Rosette leaf proteome of Arabidopsis thaliana under combined copper and iron deficiency versus full nutrition [1-248 of 497]

Hydroponically grown Arabidopsis thaliana Col-0 plants were kept on complete medium or deprived of both copper and iron for 10 days before rosette leaves were harvested. For copper deprivation, the chelator bathocuproine disulfonate was also added. The study asked how simultaneous shortage of these two redox-active metals, which plants need for photosynthesis, respiration and antioxidant defence, differs from either deficiency alone.

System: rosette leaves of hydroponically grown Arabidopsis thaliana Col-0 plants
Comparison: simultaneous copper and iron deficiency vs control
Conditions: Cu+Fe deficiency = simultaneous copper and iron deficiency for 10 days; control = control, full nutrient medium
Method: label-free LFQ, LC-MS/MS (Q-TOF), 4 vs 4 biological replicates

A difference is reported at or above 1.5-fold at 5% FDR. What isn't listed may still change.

Of 1824 proteins tested, 193 were higher and 304 lower in “Cu+Fe deficiency” than in “control”.

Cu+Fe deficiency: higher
CHI (Endochitinase CHI): 24x; CDI (Protein CDI): 12x; ALAAT2 (Alanine aminotransferase 2, mitochondrial): 6.9x; NDB2 (External alternative NAD(P)H-ubiquinone oxidoreductase B2, mitochondrial): 4x; HIR2 (Hypersensitive-induced response protein 2): 3.8x; T7O23.14 (Aminoacylase-1): 3.4x; At5g25754 (Eukaryotic translation initiation factor 3 subunit L): 3.2x; AKR4C8 (Aldo-keto reductase family 4 member C8): 3.2x; At2g37690 (phosphoribosylaminoimidazole carboxylase): 3.1x; SLP1 (SPFH/Band 7/PHB domain-containing membrane-associated protein family): 3x; RD19C (Probable cysteine protease RD19C): 3x; APP1 (Aminopeptidase P1): 2.9x; RPN9B (26S proteasome non-ATPase regulatory subunit 13 homolog B): 2.9x; At3g08943 (ARM repeat superfamily protein): 2.9x; PER42 (Peroxidase 42): 2.8x; NOP56 (Nucleolar protein 56): 2.8x; RD19A (Cysteine protease RD19A): 2.7x; ALDH7B4 (Aldehyde dehydrogenase family 7 member B4): 2.6x; CRK8 (Cysteine-rich receptor-like protein kinase 8): 2.6x; MCD7.8 (Pyruvate kinase): 2.6x; NAP1;2 (Nucleosome assembly protein 1;2): 2.6x; GSL-OH (Probable 2-oxoacid dependent dioxygenase): 2.5x; NCA1 (Protein NCA1): 2.5x; ASP2 (Aspartate aminotransferase, cytoplasmic isozyme 1): 2.5x; NAP1;3 (Nucleosome assembly protein 1;3): 2.5x; MMT1 (Methionine S-methyltransferase): 2.4x; BAM2 (Beta-amylase 2, chloroplastic): 2.4x.
At1g50380 (Prolyl endopeptidase): 2.4x; GLN1-1 (Glutamine synthetase cytosolic isozyme 1-1): 2.4x; RHD3 (Protein ROOT HAIR DEFECTIVE 3): 2.3x; At3g02880 (Probable inactive receptor kinase At3g02880): 2.3x; BCAT4 (Methionine aminotransferase BCAT4): 2.3x; SKD1 (Protein SUPPRESSOR OF K(+) TRANSPORT GROWTH DEFECT 1): 2.3x; SYP71 (Syntaxin-71): 2.3x; OEP24B (Outer envelope pore protein 24B, chloroplastic): 2.3x; NHL3 (NDR1/HIN1-like protein 3): 2.3x; At4g13360 (3-hydroxyisobutyryl-CoA hydrolase-like protein 3, mitochondrial): 2.3x; APA1 (Aspartic proteinase A1): 2.3x; At2g36580 (Pyruvate kinase): 2.3x; HSP70-9 (Heat shock 70 kDa protein 9, mitochondrial): 2.3x; TRN1 (Transportin-1): 2.3x; RBP45A (Polyadenylate-binding protein RBP45A): 2.2x; At4g28740 (LOW PSII ACCUMULATION-like protein): 2.2x; At4g12290 (Amine oxidase): 2.2x; TIL (Temperature-induced lipocalin-1): 2.2x; RTNLB1 (Reticulon-like protein B1): 2.2x; GLX2-4 (Probable hydroxyacylglutathione hydrolase 2, chloroplastic): 2.2x; F4F15.340 (AT3g52230/F4F15_340): 2.1x; PUR5 (Phosphoribosylformylglycinamidine cyclo-ligase, chloroplastic): 2.1x; PAP2 (Probable plastid-lipid-associated protein 2, chloroplastic): 2.1x; PYD1 (Dihydropyrimidine dehydrogenase (NADP(+)), chloroplastic): 2.1x; At1g75040 (Pathogenesis-related protein 5): 2.1x; EMB1027 (Arginine--tRNA ligase, chloroplastic/mitochondrial): 2.1x; SHM2 (Serine hydroxymethyltransferase 2, mitochondrial): 2.1x.
NAP1;1 (Nucleosome assembly protein 1;1): 2.1x; AAE3 (Oxalate--CoA ligase): 2x; ORP3C (Oxysterol-binding protein-related protein 3C): 2x; ALAAT1 (Alanine aminotransferase 1, mitochondrial): 2x; GDH2 (Glutamate dehydrogenase 2): 2x; MDB19.5 (Alpha/beta-Hydrolases superfamily protein): 2x; At1g19130 (RmlC-like jelly roll fold protein): 2x; KAS2 (3-oxoacyl-[acyl-carrier-protein] synthase II, chloroplastic): 2x; CLMP1 (Protein CLMP1): 1.9x; At1g74260 (Probable phosphoribosylformylglycinamidine synthase, chloroplastic/mitochondrial): 1.9x; FOLD4 (Bifunctional protein FolD 4, chloroplastic): 1.9x; VAMP722 (Vesicle-associated membrane protein 722): 1.9x; At4g29680 (Alkaline-phosphatase-like family protein): 1.9x; At4g35360 (At4g35360/F23E12_80): 1.9x; F18E5.200 (AT4g21580/F18E5_200): 1.9x; T18N14.110 (Pulmonary surfactant-associated protein B): 1.9x; SCPL49 (Serine carboxypeptidase-like 49): 1.9x; At5g10920 (Argininosuccinate lyase, chloroplastic): 1.9x; APT1 (Adenine phosphoribosyltransferase 1, chloroplastic): 1.9x; CEQORH (Chloroplast envelope quinone oxidoreductase homolog): 1.9x; HISN4 (Imidazole glycerol phosphate synthase hisHF, chloroplastic): 1.9x; PDC2 (Pyruvate decarboxylase 2): 1.9x; MPK4/MPK11 (Mitogen-activated protein kinase 4): 1.9x; PBD2/PBD1 (Proteasome subunit beta type-2-B): 1.8x; PHB3 (Prohibitin-3, mitochondrial): 1.8x; LACS4 (Long chain acyl-CoA synthetase 4): 1.8x; At4g36195 (Prolyl carboxypeptidase like protein): 1.8x.
CPN60B3 (Chaperonin 60 subunit beta 3, chloroplastic): 1.8x; KPNB1 (Importin subunit beta-1): 1.8x; PPDK (Pyruvate, phosphate dikinase 1, chloroplastic): 1.8x; ACX1 (Peroxisomal acyl-coenzyme A oxidase 1): 1.8x; CSY4 (Citrate synthase 4, mitochondrial): 1.8x; DHAR2 (Glutathione S-transferase DHAR2): 1.8x; RPT6A/RPT6B (26S proteasome regulatory subunit 8 homolog A): 1.8x; MJB24.14 (glucose-6-phosphate 1-epimerase): 1.8x; PYRB (Aspartate carbamoyltransferase, chloroplastic): 1.8x; MSBP2 (Membrane steroid-binding protein 2): 1.8x; CATHB3 (Cathepsin B-like protease 3): 1.8x; UGE1 (Bifunctional UDP-glucose 4-epimerase and UDP-xylose 4-epimerase 1): 1.8x; At5g07340 (Calnexin homolog 2): 1.8x; F18L15.150: 1.8x; GLN1-3 (Glutamine synthetase cytosolic isozyme 1-3): 1.7x; At4g34450 (Coatomer subunit gamma): 1.7x; PP2A3/PP2A4 (Serine/threonine-protein phosphatase PP2A-3 catalytic subunit): 1.7x; At1g52360 (Coatomer subunit beta'-2): 1.7x; T22K7_10 (Nicalin): 1.7x; At1g18070 (T10F20.8 protein): 1.7x; SYP121 (Syntaxin-121): 1.7x; IDH2 (Isocitrate dehydrogenase [NAD] regulatory subunit 2, mitochondrial): 1.7x; At2g35040 (AICARFT/IMPCHase bienzyme family protein): 1.7x; AILP1 (Aluminum induced protein with YGL and LRDR motifs): 1.7x; PCAP1 (Plasma membrane-associated cation-binding protein 1): 1.7x; At5g19860 (At5g19860): 1.7x; RGP2 (UDP-arabinopyranose mutase 2): 1.7x.
PDX11 (Pyridoxal 5'-phosphate synthase subunit PDX1.1): 1.7x; At3g11710 (Lysine--tRNA ligase, cytoplasmic): 1.7x; SOUL-1 (SOUL heme-binding family protein): 1.7x; IMPA2 (Importin subunit alpha-2): 1.7x; DJ1F (DJ-1 protein homolog F): 1.7x; PGM2 (Probable 2,3-bisphosphoglycerate-independent phosphoglycerate mutase 2): 1.7x; At1g29880 (Glycine--tRNA ligase, mitochondrial 1): 1.7x; VHA-d1 (V-type proton ATPase subunit d1): 1.7x.

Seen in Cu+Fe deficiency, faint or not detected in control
MRF3 (MA3 DOMAIN-CONTAINING TRANSLATION REGULATORY FACTOR 3): 4/4 replicates; At3g16530 (Lectin-like protein At3g16530): 4/4 replicates; GET3A (ATPase GET3A): 4/4 replicates; At5g43450 (1-aminocyclopropane-1-carboxylate oxidase homolog 10): 4/4 replicates; CHMP1B/CHMP1A (ESCRT-related protein CHMP1B): 4/4 replicates; MIK2 (MDIS1-interacting receptor like kinase 2): 4/4 replicates; UBA2 (Ubiquitin-activating enzyme E1 2): 4/4 replicates.

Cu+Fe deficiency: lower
ENH1 (Rubredoxin family protein): 44x; FDC1 (Ferredoxin C 1, chloroplastic): 17x; FD2 (Ferredoxin-2, chloroplastic): 14x; ACO1 (Aconitate hydratase 1): 11x; CAT3 (Catalase-3): 8.6x; APR2 (5'-adenylylsulfate reductase 2, chloroplastic): 7.6x; SIR (Assimilatory sulfite reductase (ferredoxin), chloroplastic): 5.4x; PSAE1 (Photosystem I reaction center subunit IV A, chloroplastic): 5.3x; petA (Cytochrome f): 5.1x; PORB (Protochlorophyllide reductase B, chloroplastic): 4.9x; MJC20.18 (Uncharacterized protein At5g42070): 4.3x; petC (Cytochrome b6-f complex iron-sulfur subunit, chloroplastic): 4.2x; PSAH2 (Photosystem I reaction center subunit VI-2, chloroplastic): 4.1x; PSBQ2 (Oxygen-evolving enhancer protein 3-2, chloroplastic): 4x; rps15 (Small ribosomal subunit protein uS15c): 4x; FSD1 (Superoxide dismutase [Fe] 1, chloroplastic): 3.9x; PTAC16 (Protein PLASTID TRANSCRIPTIONALLY ACTIVE 16, chloroplastic): 3.9x; PNSL1 (Photosynthetic NDH subunit of lumenal location 1, chloroplastic): 3.7x; petB (Cytochrome b6): 3.6x; rps18 (Small ribosomal subunit protein bS18c): 3.6x; psbD (Photosystem II D2 protein): 3.5x; PSAL (Photosystem I reaction center subunit XI, chloroplastic): 3.4x; PSAD2/psaD1 (Photosystem I reaction center subunit II-2, chloroplastic): 3.4x; APXS (L-ascorbate peroxidase S, chloroplastic/mitochondrial): 3.4x; SOX (Sulfite oxidase): 3.3x; PSAN (Photosystem I reaction center subunit N, chloroplastic): 3.3x; rps7-A (Small ribosomal subunit protein uS7cz/uS7cy): 3.3x; FTRA2 (Ferredoxin-thioredoxin reductase subunit A2, chloroplastic): 3.3x.
PAP8 (Probable plastid-lipid-associated protein 8, chloroplastic): 3.2x; APX1 (L-ascorbate peroxidase 1, cytosolic): 3.1x; rpl16 (Large ribosomal subunit protein uL16c): 3.1x; ABCI6 (ABC transporter I family member 6, chloroplastic): 3.1x; THIC (Phosphomethylpyrimidine synthase, chloroplastic): 3x; RPL19A (Large ribosomal subunit protein eL19x): 3x; RPL10A/RPL10C/RPL10B (Large ribosomal subunit protein uL16z): 3x; psaB (Photosystem I P700 chlorophyll a apoprotein A2): 2.9x; PORC (Protochlorophyllide reductase C, chloroplastic): 2.8x; LHCA3 (Photosystem I chlorophyll a/b-binding protein 3-1, chloroplastic): 2.8x; At1g68590 (Small ribosomal subunit protein cS23z): 2.8x; PNSB2 (Photosynthetic NDH subunit of subcomplex B 2, chloroplastic): 2.8x; psaC (Photosystem I iron-sulfur center): 2.7x; rps14 (Small ribosomal subunit protein uS14c): 2.7x; PNSL4 (Photosynthetic NDH subunit of lumenal location 4, chloroplastic): 2.7x; RAF1.2 (Rubisco accumulation factor 1.2, chloroplastic): 2.7x; PSBP1 (Oxygen-evolving enhancer protein 2-1, chloroplastic): 2.7x; CYP706A2 (Cytochrome P450 - like protein): 2.7x; psbA (Photosystem II protein D1): 2.7x; TIC62 (Protein TIC 62, chloroplastic): 2.7x; RPS16-1 (Small ribosomal subunit protein bS16cy): 2.6x; ndhN (NAD(P)H-quinone oxidoreductase subunit N, chloroplastic): 2.6x; LHCA2 (Photosystem I chlorophyll a/b-binding protein 2, chloroplastic): 2.6x; UGT72B1 (UDP-glycosyltransferase 72B1): 2.6x; ndhK (NAD(P)H-quinone oxidoreductase subunit K, chloroplastic): 2.6x; PSBR (Photosystem II 10 kDa polypeptide, chloroplastic): 2.6x; PNSL3 (Photosynthetic NDH subunit of lumenal location 3, chloroplastic): 2.6x; RPS25B (Small ribosomal subunit protein eS25y): 2.6x.
YCF54 (Protein YCF54, chloroplastic): 2.5x; psaA (Photosystem I P700 chlorophyll a apoprotein A1): 2.5x; CML27 (Probable calcium-binding protein CML27): 2.5x; PSAG (Photosystem I reaction center subunit V, chloroplastic): 2.4x; PIFI (Post-illumination chlorophyll fluorescence increase): 2.4x; PSAF (Photosystem I reaction center subunit III, chloroplastic): 2.4x; RPL15B/RPL15A (Large ribosomal subunit protein eL15y): 2.4x; ndhM (NAD(P)H-quinone oxidoreductase subunit M, chloroplastic): 2.4x; ATS1 (Glycerol-3-phosphate acyltransferase, chloroplastic): 2.4x; PSRP6 (Large ribosomal subunit protein cL38): 2.4x; At4g17560 (Large ribosomal subunit protein bL19cz): 2.4x; rps3 (Small ribosomal subunit protein uS3c): 2.4x; psbB (Photosystem II CP47 reaction center protein): 2.4x; CRD1 (Magnesium-protoporphyrin IX monomethyl ester [oxidative] cyclase, chloroplastic): 2.4x; COR15B (Protein COLD-REGULATED 15B, chloroplastic): 2.4x; CAT2 (Catalase-2): 2.4x; rps5 (Small ribosomal subunit protein uS5c): 2.3x; ndhS (NAD(P)H-quinone oxidoreductase subunit S, chloroplastic): 2.3x; FAB2 (Stearoyl-[acyl-carrier-protein] 9-desaturase 7, chloroplastic): 2.3x; rps19 (Small ribosomal subunit protein uS19c): 2.3x; AOC2/AOC1 (Allene oxide cyclase 2, chloroplastic): 2.3x; ndhU (NAD(P)H-quinone oxidoreductase subunit U, chloroplastic): 2.3x; LHCA1 (Chlorophyll a-b binding protein 6, chloroplastic): 2.3x; SPS1 (Sucrose-phosphate synthase 1): 2.3x; RPL6B/RPL6C (Large ribosomal subunit protein eL6y): 2.3x; rps8 (Small ribosomal subunit protein uS8c): 2.3x; F15G16.210 (Eukaryotic aspartyl protease family protein): 2.3x; NIR1 (Ferredoxin--nitrite reductase, chloroplastic): 2.3x.
FTRC (Ferredoxin-thioredoxin reductase catalytic chain, chloroplastic): 2.2x; RPL8A (Large ribosomal subunit protein uL2z): 2.2x; ARP1 (Large ribosomal subunit protein uL3z): 2.2x; RHM1 (Trifunctional UDP-glucose 4,6-dehydratase/UDP-4-keto-6-deoxy-D-glucose 3,5-epimerase/UDP-4-keto-L-rhamnose-reductase RHM1): 2.2x; rps11 (Small ribosomal subunit protein uS11c): 2.2x; IIL1 (3-isopropylmalate dehydratase large subunit, chloroplastic): 2.2x; RPL34B/RPL34A/RPL34C (Large ribosomal subunit protein eL34y): 2.2x; AGT1 (Serine--glyoxylate aminotransferase): 2.2x; PSRP5 (Large ribosomal subunit protein cL37): 2.2x; PSAE2 (Photosystem I reaction center subunit IV B, chloroplastic): 2.2x; CHLH (Magnesium-chelatase subunit ChlH, chloroplastic): 2.2x; RPS6 (Small ribosomal subunit protein bS6c): 2.2x; CAO (Signal recognition particle 43 kDa protein, chloroplastic): 2.2x; CYTB5-C (Cytochrome B5 isoform C): 2.2x; PTAC5 (Protein disulfide isomerase pTAC5, chloroplastic): 2.1x; PIP1-2/PIP1-3/PIP1-1 (Aquaporin PIP1-2): 2.1x; RPL26A (Large ribosomal subunit protein uL24z): 2.1x; CP12-2 (Calvin cycle protein CP12-2, chloroplastic): 2.1x; LHCA4 (Chlorophyll a-b binding protein 4, chloroplastic): 2.1x; RPL4A (Large ribosomal subunit protein uL4z): 2.1x; At1g62780 (Dimethylallyl, adenosine tRNA methylthiotransferase): 2.1x; At1g33040 (Nascent polypeptide-associated complex subunit alpha-like protein 5): 2.1x; PSBO1 (Oxygen-evolving enhancer protein 1-1, chloroplastic): 2.1x; SSU1 (3-isopropylmalate dehydratase small subunit 1): 2.1x; T19K24.17 (Molybdenum cofactor sulfurase family protein): 2.1x; ACC1 (Acetyl-CoA carboxylase 1): 2.1x; RPL27 (Large ribosomal subunit protein bL27c): 2.1x; RBCS-3B/RBCS-2B (Ribulose bisphosphate carboxylase small subunit 3B, chloroplastic): 2x.
RBB1 (A-kinase anchor-like protein): 2x; rps4 (Small ribosomal subunit protein uS4c): 2x; RPS23A/RPS23B (Small ribosomal subunit protein uS12z): 2x; At4g18440 (Adenylosuccinate lyase): 2x.

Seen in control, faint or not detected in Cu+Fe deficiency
F13I12.120 (Thylakoid soluble phosphoprotein): 4/4 replicates; petD (Cytochrome b6-f complex subunit 4): 4/4 replicates; PSAK (Photosystem I reaction center subunit psaK, chloroplastic): 4/4 replicates; FER1 (Ferritin-1, chloroplastic): 4/4 replicates; At1g60000 (AT1G60000 protein): 4/4 replicates; HEMA1/HEMA2 (Glutamyl-tRNA reductase 1, chloroplastic): 4/4 replicates; F17A17.1 (Putative ribulose-1,5-bisphosphate carboxylase/oxygenase small subunit N-methyltransferase I): 4/4 replicates; At1g22410 (Phospho-2-dehydro-3-deoxyheptonate aldolase): 4/4 replicates; PMI1 (Protein PLASTID MOVEMENT IMPAIRED 1): 4/4 replicates.

Iron-dependent proteins drop strongly, among them rubredoxin ENH1, ferredoxins, aconitase ACO1, catalase-3 and the cytochrome b6f and photosystem I subunits, and ferritin-1 was not detected in the deficient leaves. Several plastid ribosomal proteins also decline. Increases include endochitinase CHI and enzymes linked to amino acid metabolism: alanine aminotransferase ALAAT2, cytosolic aspartate aminotransferase ASP2 and indole-3-glycerol phosphate synthase.